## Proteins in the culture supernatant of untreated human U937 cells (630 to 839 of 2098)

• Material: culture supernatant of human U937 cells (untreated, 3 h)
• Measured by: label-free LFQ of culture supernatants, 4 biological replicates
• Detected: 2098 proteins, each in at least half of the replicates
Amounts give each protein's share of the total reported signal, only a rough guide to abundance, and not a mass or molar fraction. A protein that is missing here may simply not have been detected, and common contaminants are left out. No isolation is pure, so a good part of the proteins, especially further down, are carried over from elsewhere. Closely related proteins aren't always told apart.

gene name,name,share (%),seen in
KHDRBS1,"KH domain-containing, RNA-binding, signal transduction-associated protein 1",0.022,4/4
FARSA,Phenylalanine--tRNA ligase alpha subunit,0.022,4/4
AIFM1,"Apoptosis-inducing factor 1, mitochondrial",0.021,4/4
SGTA,Small glutamine-rich tetratricopeptide repeat-containing protein alpha,0.021,4/4
TAF15,TATA-binding protein-associated factor 2N,0.021,3/4
DCTN1,Dynactin subunit 1,0.021,4/4
ATP6V1B2,"V-type proton ATPase subunit B, brain isoform",0.021,4/4
PBDC1,Protein PBDC1,0.021,4/4
CIAPIN1,Anamorsin,0.021,4/4
UPF1,Regulator of nonsense transcripts 1,0.021,4/4
STAT1,Signal transducer and activator of transcription 1-alpha/beta,0.021,4/4
LRG1,Leucine-rich alpha-2-glycoprotein,0.021,4/4
NAP1L1,Nucleosome assembly protein 1-like 1,0.021,4/4
NUCB1,Nucleobindin-1,0.021,4/4
GALK1,Galactokinase,0.021,4/4
COLGALT1,Procollagen galactosyltransferase 1,0.021,4/4
PLOD3,Multifunctional procollagen lysine hydroxylase and glycosyltransferase LH3,0.021,4/4
MAPK14,Mitogen-activated protein kinase 14,0.021,4/4
PPIH,Peptidyl-prolyl cis-trans isomerase H,0.021,4/4
PAFAH1B1,Platelet-activating factor acetylhydrolase IB subunit beta,0.021,4/4
KCNAB2,Voltage-gated potassium channel subunit beta-2,0.021,4/4
VAMP8,Vesicle-associated membrane protein 8,0.021,4/4
LACTB2,Endoribonuclease LACTB2,0.021,4/4
S100P,Protein S100-P,0.021,4/4
IGF2R,Cation-independent mannose-6-phosphate receptor,0.021,4/4
HEBP2,Heme-binding protein 2,0.021,4/4
BUB3,Mitotic checkpoint protein BUB3,0.02,4/4
HNRNPDL,Heterogeneous nuclear ribonucleoprotein D-like,0.02,3/4
SATB1,DNA-binding protein SATB1,0.02,4/4
CSRP1,Cysteine and glycine-rich protein 1,0.02,4/4
LRPPRC,"Leucine-rich PPR motif-containing protein, mitochondrial",0.02,4/4
TBCB,Tubulin-folding cofactor B,0.02,4/4
SNX5,Sorting nexin-5,0.02,4/4
SF3B1,Splicing factor 3B subunit 1,0.02,4/4
PPAT,Amidophosphoribosyltransferase,0.02,4/4
TPR,Nucleoprotein TPR,0.02,4/4
CBR1,Carbonyl reductase [NADPH] 1,0.02,4/4
PFDN6,Prefoldin subunit 6,0.02,4/4
PSMB4,Proteasome subunit beta type-4,0.02,4/4
TOP1,DNA topoisomerase 1,0.02,4/4
SEPTIN7,Septin-7,0.02,4/4
PAK2,Serine/threonine-protein kinase PAK 2,0.02,4/4
DENR,Density-regulated protein,0.02,4/4
GLRX,Glutaredoxin-1,0.02,4/4
RPL37A,Large ribosomal subunit protein eL43,0.02,4/4
NLN,"Neurolysin, mitochondrial",0.02,4/4
RTCB,RNA-splicing ligase RtcB homolog,0.02,4/4
HS1BP3,HCLS1-binding protein 3,0.02,3/4
ASL,Argininosuccinate lyase,0.02,4/4
FXR1,RNA-binding protein FXR1,0.02,4/4
DYNC1I2,Cytoplasmic dynein 1 intermediate chain 2,0.02,4/4
LRPAP1,Alpha-2-macroglobulin receptor-associated protein,0.02,4/4
MCTS1,Malignant T-cell-amplified sequence 1,0.02,4/4
TNPO3,Transportin-3,0.02,4/4
ACP1,Low molecular weight phosphotyrosine protein phosphatase,0.02,4/4
USP7,Ubiquitin carboxyl-terminal hydrolase 7,0.019,4/4
EIF3D,Eukaryotic translation initiation factor 3 subunit D,0.019,4/4
GALK2,N-acetylgalactosamine kinase,0.019,4/4
RCSD1,CapZ-interacting protein,0.019,4/4
PDAP1,28 kDa heat- and acid-stable phosphoprotein,0.019,4/4
CPPED1,Serine/threonine-protein phosphatase CPPED1,0.019,4/4
SMC3,Structural maintenance of chromosomes protein 3,0.019,4/4
GANAB,Neutral alpha-glucosidase AB,0.019,4/4
CTSZ,Cathepsin Z,0.019,4/4
CTPS1,CTP synthase 1,0.019,4/4
EIF1,Eukaryotic translation initiation factor 1,0.019,3/4
RAB1A,Ras-related protein Rab-1A,0.019,4/4
RPS26/RPS26P11,Small ribosomal subunit protein eS26,0.019,3/4
PPP1R12A,Protein phosphatase 1 regulatory subunit 12A,0.019,3/4
EDF1,Endothelial differentiation-related factor 1,0.019,4/4
VAT1,Synaptic vesicle membrane protein VAT-1 homolog,0.019,4/4
CDC42,Cell division control protein 42 homolog,0.019,4/4
UFC1,Ubiquitin-fold modifier-conjugating enzyme 1,0.019,4/4
RAD23A,UV excision repair protein RAD23 homolog A,0.019,4/4
EIF3E,Eukaryotic translation initiation factor 3 subunit E,0.018,4/4
PRPF19,Pre-mRNA-processing factor 19,0.018,4/4
PABPN1,Polyadenylate-binding protein 2,0.018,4/4
SNRPD3,Small nuclear ribonucleoprotein Sm D3,0.018,4/4
SMC1A,Structural maintenance of chromosomes protein 1A,0.018,4/4
SARNP,SAP domain-containing ribonucleoprotein,0.018,4/4
VPS35,Vacuolar protein sorting-associated protein 35,0.018,4/4
EIF5,Eukaryotic translation initiation factor 5,0.018,4/4
VPS26A,Vacuolar protein sorting-associated protein 26A,0.018,4/4
HEXB,Beta-hexosaminidase subunit beta,0.018,4/4
SNX12,Sorting nexin-12,0.018,4/4
CPOX,"Oxygen-dependent coproporphyrinogen-III oxidase, mitochondrial",0.018,4/4
ACTR1A,Alpha-centractin,0.018,4/4
MNDA,Myeloid cell nuclear differentiation antigen,0.018,4/4
HNRNPUL1,Heterogeneous nuclear ribonucleoprotein U-like protein 1,0.018,4/4
PSMD13,26S proteasome non-ATPase regulatory subunit 13,0.018,4/4
HNRNPUL2,Heterogeneous nuclear ribonucleoprotein U-like protein 2,0.018,4/4
HZGJ,Dynein axonemal assembly factor 10,0.018,4/4
MAT2B,Methionine adenosyltransferase 2 subunit beta,0.018,4/4
SRI,Sorcin,0.018,4/4
IPO9,Importin-9,0.018,4/4
PPP5C,Serine/threonine-protein phosphatase 5,0.017,4/4
GNAI2,Guanine nucleotide-binding protein G(i) subunit alpha-2,0.017,4/4
U2AF2,Splicing factor U2AF 65 kDa subunit,0.017,4/4
PSMB6,Proteasome subunit beta type-6,0.017,4/4
NDRG1,Protein NDRG1,0.017,4/4
EIF3L,Eukaryotic translation initiation factor 3 subunit L,0.017,4/4
RAC2,Ras-related C3 botulinum toxin substrate 2,0.017,4/4
CCDC124,Coiled-coil domain-containing protein 124,0.017,4/4
ADISSP,Adipose-secreted signaling protein,0.017,3/4
KPNA3,Importin subunit alpha-4,0.017,4/4
PGM3,Phosphoacetylglucosamine mutase,0.017,4/4
SRRT,Serrate RNA effector molecule homolog,0.017,4/4
YTHDF2,YTH domain-containing family protein 2,0.017,4/4
PLCG2,"1-phosphatidylinositol 4,5-bisphosphate phosphodiesterase gamma-2",0.017,4/4
SHMT2,"Serine hydroxymethyltransferase, mitochondrial",0.016,4/4
LRRC59,Leucine-rich repeat-containing protein 59,0.016,4/4
ACO2,"Aconitate hydratase, mitochondrial",0.016,4/4
BYSL,Bystin,0.016,4/4
PSMD7,26S proteasome non-ATPase regulatory subunit 7,0.016,4/4
ERP29,Endoplasmic reticulum resident protein 29,0.016,4/4
CAPZA2,F-actin-capping protein subunit alpha-2,0.016,4/4
PM20D2,Xaa-Arg dipeptidase,0.016,4/4
SBDS,Ribosome maturation protein SBDS,0.016,4/4
CASP3,Caspase-3,0.016,4/4
TTN,Titin,0.016,3/4
AP1B1,AP-1 complex subunit beta-1,0.016,4/4
UBE2M,NEDD8-conjugating enzyme Ubc12,0.016,4/4
SNX3,Sorting nexin-3,0.016,4/4
SERPINB8,Serpin B8,0.016,4/4
SNX1,Sorting nexin-1,0.016,4/4
MBNL1,Muscleblind-like protein 1,0.016,3/4
STK4,Serine/threonine-protein kinase 4,0.016,4/4
TMA7,Translation machinery-associated protein 7,0.016,4/4
DLD,"Dihydrolipoyl dehydrogenase, mitochondrial",0.016,4/4
HTATSF1,17S U2 SnRNP complex component HTATSF1,0.016,4/4
PITPNB,Phosphatidylinositol transfer protein beta isoform,0.016,4/4
MAGOHB,Protein mago nashi homolog 2,0.016,4/4
RRBP1,Ribosome-binding protein 1,0.016,4/4
TPD52L2,Tumor protein D54,0.016,4/4
TUFM,"Elongation factor Tu, mitochondrial",0.016,4/4
TMOD3,Tropomodulin-3,0.016,4/4
CARS1,"Cysteine--tRNA ligase, cytoplasmic",0.016,3/4
SRSF7,Serine/arginine-rich splicing factor 7,0.015,4/4
OSTF1,Osteoclast-stimulating factor 1,0.015,4/4
SEC24C,Protein transport protein Sec24C,0.015,4/4
SHMT1,"Serine hydroxymethyltransferase, cytosolic",0.015,4/4
NANS,N-acetylneuraminate-9-phosphate synthase,0.015,4/4
RBM8A,RNA-binding protein 8A,0.015,4/4
RPS10,Small ribosomal subunit protein eS10,0.015,4/4
ALDOC,Fructose-bisphosphate aldolase C,0.015,4/4
SNRNP200,U5 small nuclear ribonucleoprotein 200 kDa helicase,0.015,4/4
IMPDH1,Inosine-5'-monophosphate dehydrogenase 1,0.015,4/4
DNMT1,DNA (cytosine-5)-methyltransferase 1,0.015,4/4
C1QBP,"Complement component 1 Q subcomponent-binding protein, mitochondrial",0.015,4/4
DNAJC8,DnaJ homolog subfamily C member 8,0.015,4/4
SNX2,Sorting nexin-2,0.015,4/4
TFG,Protein TFG,0.015,4/4
VPS29,Vacuolar protein sorting-associated protein 29,0.015,4/4
EIF4E,Eukaryotic translation initiation factor 4E,0.015,4/4
SF1,Splicing factor 1,0.015,4/4
CLSTN1,Calsyntenin-1,0.015,4/4
IRF2BP2,Interferon regulatory factor 2-binding protein 2,0.015,4/4
UNC45A,Protein unc-45 homolog A,0.015,4/4
RBX1,E3 ubiquitin-protein ligase RBX1,0.015,4/4
RENBP,N-acylglucosamine 2-epimerase,0.015,4/4
PABPC4,Polyadenylate-binding protein 4,0.015,4/4
NAA10,N-alpha-acetyltransferase 10,0.014,4/4
USP9X,Ubiquitin carboxyl-terminal hydrolase 9X,0.014,4/4
LZTFL1,Leucine zipper transcription factor-like protein 1,0.014,4/4
CTSB,Cathepsin B,0.014,4/4
FUS,RNA-binding protein FUS,0.014,3/4
KIF11,Kinesin-like protein KIF11,0.014,4/4
RNASET2,Ribonuclease T2,0.014,4/4
AIMP2,Aminoacyl tRNA synthase complex-interacting multifunctional protein 2,0.014,4/4
DCK,Deoxycytidine kinase,0.014,4/4
GEMIN5,Gem-associated protein 5,0.014,4/4
IDH2,"Isocitrate dehydrogenase [NADP], mitochondrial",0.014,4/4
LGALS3,Galectin-3,0.014,2/4
OGFR,Opioid growth factor receptor,0.014,4/4
CZIB,CXXC motif containing zinc binding protein,0.014,4/4
LARP1,La-related protein 1,0.014,4/4
CORO1C,Coronin-1C,0.014,4/4
DYNC1LI1,Cytoplasmic dynein 1 light intermediate chain 1,0.014,4/4
RANBP3,Ran-binding protein 3,0.014,4/4
COPS4,COP9 signalosome complex subunit 4,0.014,4/4
ARHGAP1,Rho GTPase-activating protein 1,0.013,4/4
G3BP2,Ras GTPase-activating protein-binding protein 2,0.013,4/4
PPID,Peptidyl-prolyl cis-trans isomerase D,0.013,4/4
LSM3,U6 snRNA-associated Sm-like protein LSm3,0.013,4/4
PSMB8,Proteasome subunit beta type-8,0.013,3/4
TMPO,"Lamina-associated polypeptide 2, isoform alpha",0.013,4/4
PSME3,Proteasome activator complex subunit 3,0.013,4/4
NENF,Neudesin,0.013,4/4
MTPN,Myotrophin,0.013,2/4
NGLY1,Peptide-N(4)-(N-acetyl-beta-glucosaminyl)asparagine amidase,0.013,4/4
SF3A3,Splicing factor 3A subunit 3,0.013,3/4
PRRC2C,Protein PRRC2C,0.013,4/4
ITM2B,Integral membrane protein 2B,0.013,4/4
DNAJC7,DnaJ homolog subfamily C member 7,0.013,4/4
JPT2,Jupiter microtubule associated homolog 2,0.013,4/4
LANCL1,Glutathione S-transferase LANCL1,0.013,4/4
PSMG1,Proteasome assembly chaperone 1,0.013,4/4
QTRT1,Queuine tRNA-ribosyltransferase catalytic subunit 1,0.013,4/4
RRM1,Ribonucleoside-diphosphate reductase large subunit,0.013,4/4
MTDH,Protein LYRIC,0.013,4/4
TXNDC17,Thioredoxin domain-containing protein 17,0.013,2/4
P4HA1,Prolyl 4-hydroxylase subunit alpha-1,0.013,4/4
RPL38,Large ribosomal subunit protein eL38,0.013,4/4
MESD,LRP chaperone MESD,0.013,4/4
PPP1R14B,Protein phosphatase 1 regulatory subunit 14B,0.013,4/4
HSD17B10,3-hydroxyacyl-CoA dehydrogenase type-2,0.013,4/4
DDX1,ATP-dependent RNA helicase DDX1,0.013,4/4
DIS3,Exosome complex exonuclease RRP44,0.012,4/4
NAE1,NEDD8-activating enzyme E1 regulatory subunit,0.012,4/4
ATP6V1E1,V-type proton ATPase subunit E 1,0.012,4/4